Title: Rattus norvegicus Rpl22l1, RCG41580, isoform CRA_a

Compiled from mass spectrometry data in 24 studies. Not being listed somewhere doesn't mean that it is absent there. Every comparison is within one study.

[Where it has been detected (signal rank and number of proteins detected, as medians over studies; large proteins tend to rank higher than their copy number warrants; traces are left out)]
- PC12 cells: #750 of 3700 (2 studies, 570 to 930)
- cardiomyocytes: #1000 of 4700 (2 studies, 360 to 1700)
- submandibular gland: #1300 of 4700 (1 study)
- bone marrow mesenchymal stromal cells: #1700 of 7300 (1 study)
- heart primordium: #1700 of 7200 (1 study)
- thymus: #1300 of 3800 (1 study)
- atrial cardiomyocytes: #1500 of 4400 (1 study)
- primitive heart tube: #2200 of 7100 (1 study)
- INS-1E cells: #1300 of 2500 (1 study)
- testis: #2300 of 4400 (2 studies, 1200 to 3400)
- kidney: #2600 of 5100 (3 studies, 1400 to 3200)
- frontal cortex: #2500 of 4800 (1 study)
- spinal cord: #3600 of 7100 (1 study)
- lung: #3300 of 5100 (1 study)
- cerebellar white matter: #3300 of 4900 (1 study)
- hippocampus: #4300 of 8500 (2 studies, 3900 to 4800)
- heart: #4100 of 6700 (1 study)
- neurointermediate lobe of pituitary: #4500 of 7400 (2 studies, 4300 to 4700)

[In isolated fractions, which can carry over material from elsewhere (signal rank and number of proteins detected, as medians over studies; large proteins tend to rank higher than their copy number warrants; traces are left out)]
- liver, microsomes: #600 of 5400 (1 study)

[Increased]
- doxorubicin vs saline, in hearts of young Sprague-Dawley rats, males and females pooled: 2.3-fold (n=6)
- Tbx18 transduction vs GFP transduction, in neonatal rat ventricular myocytes in culture: 1.4-fold (n=5)

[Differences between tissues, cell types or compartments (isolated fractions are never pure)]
- brain vs liver, in Rattus norvegicus: 2-fold lower (n=3)
- kidney vs liver, in Rattus norvegicus: 1.6-fold lower (n=3)
- lung vs kidney, in Rattus norvegicus: 1.6-fold lower (n=4)
- leg muscle vs kidney, in Rattus norvegicus: 2.2-fold lower (n=4)